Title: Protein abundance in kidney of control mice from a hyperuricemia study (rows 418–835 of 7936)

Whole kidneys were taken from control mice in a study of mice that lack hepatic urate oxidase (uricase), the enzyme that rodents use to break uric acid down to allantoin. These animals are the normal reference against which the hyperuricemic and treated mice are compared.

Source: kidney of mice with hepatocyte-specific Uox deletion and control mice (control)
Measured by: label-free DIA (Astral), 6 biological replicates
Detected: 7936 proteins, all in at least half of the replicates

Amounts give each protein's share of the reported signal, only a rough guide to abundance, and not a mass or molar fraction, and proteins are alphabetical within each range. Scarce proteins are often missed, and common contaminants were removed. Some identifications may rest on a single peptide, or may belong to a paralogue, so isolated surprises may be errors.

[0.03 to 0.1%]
Broad substrate specificity ATP-binding cassette transporter ABCG2 (Abcg2); Acyl-CoA dehydrogenase family member 10 (Acad10); Acyl-CoA dehydrogenase family member 11 (Acad11); Short/branched chain specific acyl-CoA dehydrogenase, mitochondrial (Acadsb); Peroxisomal acyl-coenzyme A oxidase 2 (Acox2); Actin-related protein 3 (Actr3); Aminoacylase-1 (Acy1); Allograft inflammatory factor 1-like (Aif1l); Alkaline phosphatase, tissue-nonspecific isozyme (Alpl); Alpha-methylacyl-CoA racemase (Amacr); Sodium/potassium-transporting ATPase subunit alpha-4 (Atp1a4); V-type proton ATPase 116 kDa subunit a 1 (Atp6v0a1); V-type proton ATPase 116 kDa subunit a 4 (Atp6v0a4).
V-type proton ATPase subunit E 1 (Atp6v1e1); Methylglutaconyl-CoA hydratase, mitochondrial (Auh); Branched-chain-amino-acid aminotransferase, mitochondrial (Bcat2); Basigin (Bsg); Carbonic anhydrase 3 (Ca3); Coiled-coil domain-containing protein 112 (Ccdc112); T-complex protein 1 subunit beta (Cct2); T-complex protein 1 subunit theta (Cct8); Cytidine deaminase (Cda); Cofilin-1 (Cfl1); Chloride intracellular channel protein 4 (Clic4); Citramalyl-CoA lyase, mitochondrial (Clybl); UMP-CMP kinase (Cmpk1).
Collagen alpha-2(I) chain (Col1a2); Coatomer subunit beta' (Copb2); Carnitine O-palmitoyltransferase 1, liver isoform (Cpt1a); Carnitine O-palmitoyltransferase 2, mitochondrial (Cpt2); Cubilin (Cubn); Cytochrome b5 type B (Cyb5b); Cytochrome P450 4B1 (Cyp4b1); D-amino-acid oxidase (Dao); Aspartate--tRNA ligase, cytoplasmic (Dars1); Dihydropyrimidinase-related protein 2 (Dpysl2); Destrin (Dstn); Dynein light chain 2, cytoplasmic (Dynll2); Enoyl-CoA delta isomerase 2 (Eci2).
Enoyl-CoA delta isomerase 3, peroxisomal (Eci3); Elongation factor 1-gamma (Eef1g); EH domain-containing protein 1 (Ehd1); Eukaryotic initiation factor 4A-I (Eif4a1); Embigin (Emb); Gamma-enolase (Eno2); Glutamyl aminopeptidase (Enpep); Ectonucleoside triphosphate diphosphohydrolase 5 (Entpd5); Epidermal growth factor receptor kinase substrate 8-like protein 2 (Eps8l2); Persulfide dioxygenase ETHE1, mitochondrial (Ethe1); Fatty acid-binding protein, heart (Fabp3); Oxaloacetate tautomerase FAHD1, mitochondrial (Fahd1); Fatty acid synthase (Fasn).
Mitochondrial fission 1 protein (Fis1); Filamin-A (Flna); Filamin-B (Flnb); Flavin-containing monooxygenase 1 (Fmo1); Dimethylaniline monooxygenase [N-oxide-forming] 2 (Fmo2); Galactose mutarotase (Galm); Glutaryl-CoA dehydrogenase, mitochondrial (Gcdh); Glutamate--cysteine ligase catalytic subunit (Gclc); Predicted gene 11639 (Gm11639); Guanine nucleotide-binding protein G(i) subunit alpha-2 (Gnai2); Aspartate aminotransferase, cytoplasmic (Got1); Phospholipid hydroperoxide glutathione peroxidase GPX4 (Gpx4); Gelsolin (Gsn).
Glutathione synthetase (Gss); Glutathione S-transferase Mu 2 (Gstm2); Glutathione S-transferase omega-1 (Gsto1); Glutathione S-transferase theta-3 (Gstt3); Histone H2A type 2-B (H2ac21); 3-hydroxyanthranilate 3,4-dioxygenase (Haao); Heme-binding protein 1 (Hebp1); Heterogeneous nuclear ribonucleoprotein D0 (Hnrnpd); Heterogeneous nuclear ribonucleoprotein K (Hnrnpk); 11-beta-hydroxysteroid dehydrogenase type 2 (Hsd11b2); Isochorismatase domain-containing protein 2A (Isoc2a); Integrin beta-1 (Itgb1); Keratin, type I cytoskeletal 18 (Krt18).
Kynurenine--oxoglutarate transaminase 3 (Kyat3); Lysosome-associated membrane glycoprotein 2 (Lamp2); Cytosol aminopeptidase (Lap3); Prelamin-A/C (Lmna); Lon protease homolog, mitochondrial (Lonp1); Acyl-protein thioesterase 1 (Lypla1); Lysophospholipase-like protein 1 (Lyplal1); Core histone macro-H2A.1 (Macroh2a1); Mitogen-activated protein kinase kinase kinase 19 (Map3k19); Meiosis regulator and mRNA stability factor 1 (Marf1); Methylcrotonoyl-CoA carboxylase subunit alpha, mitochondrial (Mccc1); Methylcrotonoyl-CoA carboxylase beta chain, mitochondrial (Mccc2); Methylmalonyl-CoA epimerase, mitochondrial (Mcee).
Meprin A subunit beta (Mep1b); Methionine aminopeptidase 2 (Metap2); Inositol oxygenase (Miox); Neprilysin (Mme); Mitochondrial pyruvate carrier 1 (Mpc1); 3-mercaptopyruvate sulfurtransferase (Mpst); Mpv17-like protein (Mpv17l); Large ribosomal subunit protein uL13m (Mrpl13); Cytochrome c oxidase subunit 3 (mt-Co3); Mitochondrial carrier homolog 2 (Mtch2); Myosin regulatory light chain 12B (Myl12b); Myosin regulatory light polypeptide 9 (Myl9); Nicotinamide phosphoribosyltransferase (Nampt).
NAD(P)H-hydrate epimerase (Naxe); NADH dehydrogenase [ubiquinone] 1 alpha subcomplex subunit 5 (Ndufa5); NADH dehydrogenase [ubiquinone] 1 beta subcomplex subunit 10 (Ndufb10); NADH dehydrogenase [ubiquinone] 1 beta subcomplex subunit 5, mitochondrial (Ndufb5); NADH dehydrogenase [ubiquinone] 1 beta subcomplex subunit 6 (Ndufb6); NADH dehydrogenase [ubiquinone] 1 beta subcomplex subunit 7 (Ndufb7); NADH dehydrogenase [ubiquinone] 1 beta subcomplex subunit 8, mitochondrial (Ndufb8); NADH dehydrogenase [ubiquinone] iron-sulfur protein 7, mitochondrial (Ndufs7); NADH dehydrogenase [ubiquinone] flavoprotein 3, mitochondrial (Ndufv3); Deaminated glutathione amidase (Nit1); Nucleophosmin (Npm1); NAD(P)H dehydrogenase [quinone] 1 (Nqo1); Neurexophilin and PC-esterase domain family, member 5 (Nxpe5).
Bifunctional 3'-phosphoadenosine 5'-phosphosulfate synthase 2 (Papss2); Parkinson disease protein 7 homolog (Park7); Propionyl-CoA carboxylase beta chain, mitochondrial (Pccb); Pyruvate dehydrogenase E1 component subunit beta, mitochondrial (Pdhb); Pyridoxal kinase (Pdxk); Peroxisomal trans-2-enoyl-CoA reductase (Pecr); 6-phosphogluconate dehydrogenase, decarboxylating (Pgd); Phosphoglucomutase-1 (Pgm1); Prohibitin-2 (Phb2); Plasmalemma vesicle-associated protein (Plvap); NADPH--cytochrome P450 reductase (Por); Peptidyl-prolyl cis-trans isomerase B (Ppib); Proline dehydrogenase 1, mitochondrial (Prodh).
Proteasome subunit alpha type-1 (Psma1); Parvalbumin alpha (Pvalb); Pregnancy zone protein (Pzp); Ras-related protein Rab-1B (Rab1b); Ras-related protein Rab-7a (Rab7a); Small ribosomal subunit protein RACK1 (Rack1); Radixin (Rdx); Large ribosomal subunit protein uL1 (Rpl10a); Large ribosomal subunit protein uL11 (Rpl12); Large ribosomal subunit protein eL13 (Rpl13); Large ribosomal subunit protein eL14 (Rpl14); Large ribosomal subunit protein uL14 (Rpl23); Large ribosomal subunit protein uL23 (Rpl23a).
Large ribosomal subunit protein uL3 (Rpl3); Large ribosomal subunit protein eL30 (Rpl30); Large ribosomal subunit protein eL31 (Rpl31); Large ribosomal subunit protein uL18 (Rpl5); Large ribosomal subunit protein eL8 (Rpl7a); Large ribosomal subunit protein uL2 (Rpl8); Large ribosomal subunit protein uL10 (Rplp0); Large ribosomal subunit protein P2 (Rplp2); Small ribosomal subunit protein uS17 (Rps11); Small ribosomal subunit protein uS19 (Rps15); Small ribosomal subunit protein uS5 (Rps2); Small ribosomal subunit protein eS21 (Rps21); Small ribosomal subunit protein uS3 (Rps3).
Small ribosomal subunit protein eS4 (Rps4x); Small ribosomal subunit protein uS7 (Rps5); Small ribosomal subunit protein eS7 (Rps7); Small ribosomal subunit protein uS2 (Rpsa); Protein S100-A10 (S100a10); Sideroflexin-1 (Sfxn1); Solute carrier family 22 member 1 (Slc22a1); Solute carrier family 22 member 19 (Slc22a19); Solute carrier family 23 member 1 (Slc23a1); Mitochondrial dicarboxylate carrier (Slc25a10); Electrogenic aspartate/glutamate antiporter SLC25A13, mitochondrial (Slc25a13); Amino acid transporter heavy chain SLC3A2 (Slc3a2); Sodium-dependent neutral amino acid transporter B(0)AT1 (Slc6a19).
Sulfide:quinone oxidoreductase, mitochondrial (Sqor); Syntaxin-7 (Stx7); Sulfite oxidase, mitochondrial (Suox); Sushi domain-containing protein 2 (Susd2); T-complex protein 1 subunit alpha (Tcp1); Tubulointerstitial nephritis antigen (Tinag); Tropomyosin alpha-4 chain (Tpm4); Thiopurine S-methyltransferase (Tpmt); Tripeptidyl-peptidase 2 (Tpp2); Heat shock protein 75 kDa, mitochondrial (Trap1); Trafficking protein particle complex subunit 4 (Trappc4); Ubiquitin-like modifier-activating enzyme 1 (Uba1); Ubiquitin-conjugating enzyme E2 variant 2 (Ube2v2).
UDP-glucuronosyltransferase 3A2 (Ugt3a2); Utrophin (Utrn); Vesicle-associated membrane protein-associated protein A (Vapa); Vinculin (Vcl); Xylulose kinase (Xylb); 14-3-3 protein theta (Ywhaq).

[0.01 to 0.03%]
Uncharacterized protein (A730089K16Rik); Arylacetamide deacetylase (Aadac); ATP-dependent translocase ABCB1 (Abcb1a); ABC-type oligopeptide transporter ABCB9 (Abcb9); sn-1-specific diacylglycerol lipase ABHD11 (Abhd11); 3-ketoacyl-CoA thiolase A, peroxisomal (Acaa1a); Acyl-Coenzyme A dehydrogenase family, member 12 (Acad12); Isobutyryl-CoA dehydrogenase, mitochondrial (Acad8); Complex I assembly factor ACAD9, mitochondrial (Acad9); Acetyl-CoA acetyltransferase, cytosolic (Acat2); ATP-citrate synthase (Acly); Peroxisomal succinyl-coenzyme A thioesterase (Acot4); Acyl-coenzyme A thioesterase 9, mitochondrial (Acot9); Long-chain-fatty-acid--CoA ligase 6 (Acsl6); Alpha-actinin-1 (Actn1); Beta-centractin (Actr1b); Actin-related protein 2 (Actr2); Alcohol dehydrogenase 1 (Adh1); Adenosine kinase (Adk); Alanine--glyoxylate aminotransferase 2, mitochondrial (Agxt2); Aldo-keto reductase family 1 member B1 (Akr1b1); Aldo-keto reductase family 1, member C19 (Akr1c19); Succinate-semialdehyde dehydrogenase, mitochondrial (Aldh5a1); THO complex subunit 4 (Alyref).
Acidic leucine-rich nuclear phosphoprotein 32 family member A (Anp32a); Annexin A2 (Anxa2); Annexin A6 (Anxa6); Annexin A7 (Anxa7); AP-1 complex subunit beta-1 (Ap1b1); MICOS complex subunit Mic26 (Apoo); Actin-related protein 2/3 complex subunit 3 (Arpc3); Aspartoacylase (Aspa); ATP synthase F(1) complex subunit epsilon, mitochondrial (Atp5f1e); ATP synthase F(0) complex subunit g, mitochondrial (Atp5mg); V-type proton ATPase 16 kDa proteolipid subunit c (Atp6v0c); V-type proton ATPase subunit d 1 (Atp6v0d1); V-type proton ATPase subunit B, kidney isoform (Atp6v1b1); V-type proton ATPase subunit C 1 (Atp6v1c1); V-type proton ATPase subunit D (Atp6v1d); V-type proton ATPase subunit G 3 (Atp6v1g3); V-type proton ATPase subunit H (Atp6v1h); Barrier-to-autointegration factor (Banf1); Biliverdin reductase A (Blvra); Carbonic anhydrase 1 (Ca1); Adenylyl cyclase-associated protein 1 (Cap1); F-actin-capping protein subunit beta (Capzb); T-complex protein 1 subunit eta (Cct7); Cofilin-2 (Cfl2).
MICOS complex subunit Mic19 (Chchd3); Cholinephosphotransferase 1 (Chpt1); CDGSH iron-sulfur domain-containing protein 3, mitochondrial (Cisd3); ATP-dependent Clp protease proteolytic subunit, mitochondrial (Clpp); Carboxymethylenebutenolidase homolog (Cmbl); Collagen alpha-1(XVIII) chain (Col18a1); Collagen alpha-1(I) chain (Col1a1); Collagen alpha-1(VI) chain (Col6a1); Collagen, type VI, alpha 3 (Col6a3); Cytochrome c oxidase subunit 7A1, mitochondrial (Cox7a1); Cysteine sulfinic acid decarboxylase (Csad); Cysteine and glycine-rich protein 1 (Csrp1); Cysteine and glycine-rich protein 2 (Csrp2); Cathepsin D (Ctsd); Cytochrome P450 2D26 (Cyp2d26); Cytochrome P450 2J5 (Cyp2j5); Cytochrome P450 2S1 (Cyp2s1); Disabled homolog 2 (Dab2); L-xylulose reductase (Dcxr); Probable ATP-dependent RNA helicase DDX5 (Ddx5); Dehydrogenase/reductase SDR family member 1 (Dhrs1); Cytoplasmic dynein 1 heavy chain 1 (Dync1h1); Delta(3,5)-Delta(2,4)-dienoyl-CoA isomerase, mitochondrial (Ech1); Enoyl-CoA hydratase domain-containing protein 2, mitochondrial (Echdc2).
Elongation factor 1-delta (Eef1d); EH domain-containing protein 4 (Ehd4); Eukaryotic translation initiation factor 3 subunit E (Eif3e); Eukaryotic initiation factor 4A-II (Eif4a2); Elongin-C (Eloc); Ectonucleotide pyrophosphatase/phosphodiesterase family member 5 (Enpp5); Protein 4.1 (Epb41); Oxaloacetate tautomerase Fahd2a, mitochondrial (Fahd2a); FAT atypical cadherin 1 (Fat1); Fibrinogen gamma chain (Fgg); Peptidyl-prolyl cis-trans isomerase FKBP2 (Fkbp2); Glutamate carboxypeptidase 2 (Folh1); Folate receptor alpha (Folr1); Ferritin light chain 1 (Ftl1); Far upstream element (FUSE) binding protein 3 (Fubp3); Galactose-3-O-sulfotransferase 4 (Gal3st4); Neutral alpha-glucosidase AB (Ganab); Vitamin D-binding protein (Gc); 2-amino-3-ketobutyrate coenzyme A ligase, mitochondrial (Gcat); PDZ domain-containing protein GIPC2 (Gipc2); Lactoylglutathione lyase (Glo1); Glyoxalase domain-containing protein 4 (Glod4); Glutaminase kidney isoform, mitochondrial (Gls); Guanine nucleotide-binding protein subunit alpha-13 (Gna13).
Guanine nucleotide-binding protein G(I)/G(S)/G(T) subunit beta-1 (Gnb1); Glutathione reductase, mitochondrial (Gsr); Glutathione S-transferase Mu 5 (Gstm5); Histone H1.5 (H1-5); Hydroxyacylglutathione hydrolase, mitochondrial (Hagh); 3-hydroxyisobutyryl-CoA hydrolase, mitochondrial (Hibch); Hexokinase-1 (Hk1); Heterogeneous nuclear ribonucleoprotein H2 (Hnrnph2); Heterogeneous nuclear ribonucleoprotein L (Hnrnpl); Heterogeneous nuclear ribonucleoprotein U (Hnrnpu); 4-hydroxyphenylpyruvate dioxygenase (Hpd); Hydroxy-delta-5-steroid dehydrogenase, 3 beta- and steroid delta-isomerase 9 (Hsd3b9); Heat shock 70 kDa protein 4 (Hspa4); Hydroxylysine kinase (Hykk); Isocitrate dehydrogenase [NAD] subunit gamma 1, mitochondrial (Idh3g); Immunoglobulin heavy constant alpha (Igha); Integrin beta-8 (Itgb8); LIM and SH3 domain protein 1 (Lasp1); Mitochondrial proton/calcium exchanger protein (Letm1); Lamin-B1 (Lmnb1); Beta-mannosidase (Manba); NADP-dependent malic enzyme (Me1); Methyl-CpG-binding protein 2 (Mecp2); Enoyl-[acyl-carrier-protein] reductase, mitochondrial (Mecr).
Methyltransferase-like 26 (Mettl26); Methylmalonyl-CoA mutase, mitochondrial (Mmut); 55 kDa erythrocyte membrane protein (Mpp1); Methylthioribose-1-phosphate isomerase (Mri1); Major vault protein (Mvp); Unconventional myosin-VI (Myo6); Unconventional myosin-IXa (Myo9a); Nascent polypeptide-associated complex subunit alpha, muscle-specific form (Naca); ATP-dependent (S)-NAD(P)H-hydrate dehydratase (Naxd); Neutral cholesterol ester hydrolase 1 (Nceh1); Nucleolin (Ncl); NADH dehydrogenase [ubiquinone] 1 alpha subcomplex subunit 6 (Ndufa6); Acyl carrier protein, mitochondrial (Ndufab1); NADH dehydrogenase [ubiquinone] 1 beta subcomplex subunit 9 (Ndufb9); NADH dehydrogenase [ubiquinone] iron-sulfur protein 4, mitochondrial (Ndufs4); Ubiquitin-like protein NEDD8 (Nedd8); NPC intracellular cholesterol transporter 2 (Npc2); N-acetylneuraminate lyase (Npl); Nuclear pore complex protein Nup85 (Nup85); Dynamin-like GTPase OPA1, mitochondrial (Opa1); 5-oxoprolinase (Oplah); Polyadenylate-binding protein 1 (Pabpc1); Protein kinase C and casein kinase substrate in neurons protein 2 (Pacsin2); Bifunctional phosphoribosylaminoimidazole carboxylase/phosphoribosylaminoimidazole succinocarboxamide synthetase (Paics).
Poly(rC)-binding protein 1 (Pcbp1); Poly(rC)-binding protein 2 (Pcbp2); Programmed cell death protein 6 (Pdcd6); Protein disulfide-isomerase A6 (Pdia6); Membrane-associated progesterone receptor component 1 (Pgrmc1); Pyridoxal phosphate homeostasis protein (Plpbp); Plastin-3 (Pls3); Peptidyl-prolyl cis-trans isomerase F, mitochondrial (Ppif); Serine/threonine-protein phosphatase PP1-alpha catalytic subunit (Ppp1ca); Proteasome subunit alpha type-5 (Psma5); Proteasome activator complex subunit 1 (Psme1); Polypyrimidine tract-binding protein 1 (Ptbp1); Prostaglandin E synthase 3 (Ptges3); Prostaglandin reductase-3 (Ptgr3); Glycogen phosphorylase, brain form (Pygb); Ras-related protein Rab-14 (Rab14); GTP-binding nuclear protein Ran (Ran); Ras-related protein Rap-1b (Rap1b); RNA-binding protein 25 (Rbm25); Retinol dehydrogenase 16 (Rdh16); Cis-retinol/3alpha hydroxysterol short-chain dehydrogenase-like protein (Rdh16f2); Renin-1 (Ren1); Large ribosomal subunit protein uL13 (Rpl13a); Large ribosomal subunit protein eL18 (Rpl18).
Large ribosomal subunit protein eL22 (Rpl22); Large ribosomal subunit protein eL27 (Rpl27); Large ribosomal subunit protein uL15 (Rpl27a); Large ribosomal subunit protein eL32 (Rpl32); Large ribosomal subunit protein eL34 (Rpl34); Large ribosomal subunit protein eL38 (Rpl38); Large ribosomal subunit protein eL6 (Rpl6); Dolichyl-diphosphooligosaccharide--protein glycosyltransferase subunit 1 (Rpn1); Small ribosomal subunit protein uS15 (Rps13); Small ribosomal subunit protein uS8 (Rps15a); Small ribosomal subunit protein uS9 (Rps16); Small ribosomal subunit protein uS13 (Rps18); Small ribosomal subunit protein eS25 (Rps25); Small ribosomal subunit protein eS27 (Rps27); Small ribosomal subunit protein eS6 (Rps6); Small COPII coat GTPase SAR1B (Sar1b); Selenocysteine lyase (Scly); Succinate dehydrogenase [ubiquinone] cytochrome b small subunit, mitochondrial (Sdhd); Septin-11 (Septin11); Alpha-1-antitrypsin 1-4 (Serpina1d); Serine protease inhibitor A3K (Serpina3k); Protein SET (Set); Sideroflexin-3 (Sfxn3); Solute carrier family 12 member 1 (Slc12a1).
Solute carrier family 22 member 12 (Slc22a12); Tricarboxylate transport protein, mitochondrial (Slc25a1); Mitochondrial ornithine transporter 1 (Slc25a15); Mitochondrial carnitine/acylcarnitine carrier protein (Slc25a20); Solute carrier family 2, facilitated glucose transporter member 2 (Slc2a2); Solute carrier family 37 (glucose-6-phosphate transporter), member 4 (Slc37a4); Amino acid transporter heavy chain SLC3A1 (Slc3a1); Multidrug and toxin extrusion protein 1 (Slc47a1); Solute carrier family 4 (anion exchanger), member 1, adaptor protein (Slc4a1ap); Sodium-dependent neutral amino acid transporter B(0)AT3 (Slc6a18); Sorting nexin-3 (Snx3); Serine/arginine-rich splicing factor 2 (Srsf2); Signal transducer and activator of transcription 3 (Stat3); Stress-induced-phosphoprotein 1 (Stip1); Succinyl-CoA:glutarate CoA-transferase (Sugct); Sulfotransferase 1C2 (Sult1c2); Synaptophysin-like protein 1 (Sypl1); Transgelin (Tagln); TAR DNA-binding protein 43 (Tardbp); Very-long-chain enoyl-CoA reductase (Tecr); Protein-glutamine gamma-glutamyltransferase 2 (Tgm2); Threonine synthase-like 2 (Thnsl2); THO complex subunit 2 (Thoc2); Mitochondrial import inner membrane translocase subunit Tim13 (Timm13).
Tensin-1 (Tns1); Thiamine pyrophosphokinase 1 (Tpk1); Translationally-controlled tumor protein (Tpt1); Tetraspanin-8 (Tspan8); Tubulin beta-5 chain (Tubb5); Thioredoxin domain-containing protein 17 (Txndc17); Ubiquitin-conjugating enzyme E2 N (Ube2n); UTP--glucose-1-phosphate uridylyltransferase (Ugp2); UDP-glucuronosyltransferase 1-2 (Ugt1a2); Uromodulin (Umod); Urocanate hydratase (Uroc1); von Willebrand factor A domain-containing protein 8 (Vwa8); WD repeat-containing protein 1 (Wdr1); Xaa-Pro aminopeptidase 1 (Xpnpep1).